**tlpQ, Methyl-accepting chemotaxis protein TlpQ in Pseudomonas aeruginosa [Q9I0I4]**

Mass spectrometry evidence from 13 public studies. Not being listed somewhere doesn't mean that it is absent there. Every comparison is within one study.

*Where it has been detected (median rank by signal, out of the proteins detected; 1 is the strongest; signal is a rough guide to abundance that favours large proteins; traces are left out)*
- intracellular in epithelial cells (Pseudomonas aeruginosa with Homo sapiens); rank 380 of 4200 (1 study)
- cultured cells (Pseudomonas aeruginosa with Pseudomonas phage WCHPA-P1); rank 420 of 3400 (1 study)
- cultured cells (Pseudomonas aeruginosa with Pseudomonas phage phiKZ); rank 960 of 3000 (2 studies, 520 to 1400)
- cultured cells; rank 930 of 2800 (10 studies, middle half 420 to 1400)

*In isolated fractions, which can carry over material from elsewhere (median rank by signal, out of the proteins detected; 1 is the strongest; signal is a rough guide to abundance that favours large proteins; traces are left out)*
- cultured cells, membranes; rank 460 of 3600 (1 study)

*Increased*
- Pseudomonas aeruginosa clinical isolate LESB58 grown in cation-adjusted Mueller-Hinton broth; carbenicillin (4 h) vs untreated 4 h control: 1.8-fold (n=4)